== Deoxynucleoside triphosphate triphosphohydrolase SAMHD1 (SAMHD1), Sus scrofa ==

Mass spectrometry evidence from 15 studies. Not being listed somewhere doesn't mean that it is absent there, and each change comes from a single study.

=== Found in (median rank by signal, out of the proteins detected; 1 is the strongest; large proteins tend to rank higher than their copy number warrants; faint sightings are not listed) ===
• peripheral blood mononuclear cells	#260 of 2800 (1 study)
• pancreatic ductal organoids	#760 of 8300 (1 study)
• liver	#920 of 5600 (1 study)
• endometrium	#1200 of 5100 (1 study)
• lung lower lobe	#1400 of 3200 (1 study)
• lung	#1700 of 4600 (1 study)
• lung upper lobe	#1400 of 2900 (1 study)
• pituitary gland	#2200 of 6400 (1 study)
• airway leukocytes	#1300 of 2400 (1 study)
• lung	#2200 of 6100 (1 study)
• skeletal muscle	#1600 of 3000 (1 study)
• proximal colon	#1900 of 3500 (1 study)
• cecum	#1900 of 3500 (1 study)
• duodenum	#1900 of 3500 (1 study)
• pancreas	#3100 of 6500 (2 studies, 2700 to 3600)
• granulosa cells	#2200 of 3100 (1 study)

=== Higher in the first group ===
• Duchenne muscular dystrophy model (DMD exon 52 deletion) vs wild type [skeletal muscle (tibialis cranialis) of 3.5-month-old pigs]: 2.3× (n=3)

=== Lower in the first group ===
• abdominal sepsis with early APRV vs sham laparotomy [blood plasma of female Yorkshire pigs depleted of abundant proteins, 36 h into the experiment]: 1.9× (n=4)

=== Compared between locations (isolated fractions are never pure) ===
• jejunum vs proximal colon [gastrointestinal mucus of adult pig]: 1.6× lower (n=3)